**Polyadenylate-binding protein (VIT_07s0031g00210), Vitis vinifera**

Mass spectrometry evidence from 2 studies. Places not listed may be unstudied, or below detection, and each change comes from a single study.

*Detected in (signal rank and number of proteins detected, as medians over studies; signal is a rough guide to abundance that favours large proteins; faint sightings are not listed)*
• berry mesocarp: rank 740 of 1400 (1 study)
• leaf (Vitis vinifera with Grapevine red blotch virus): rank 1600 of 3000 (1 study)
• leaf: rank 2000 of 2900 (1 study)
• leaf petiole (Vitis vinifera with Grapevine red blotch virus): rank 2600 of 4000 (1 study)
• leaf petiole: rank 2700 of 3900 (1 study)

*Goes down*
• berry mesocarp of Niagara Rosada grapevine | veraison vs pre-veraison | 4.1× (n=3)
• berry mesocarp of Niagara Rosada grapevine | post-veraison vs pre-veraison | 5.6× (n=3)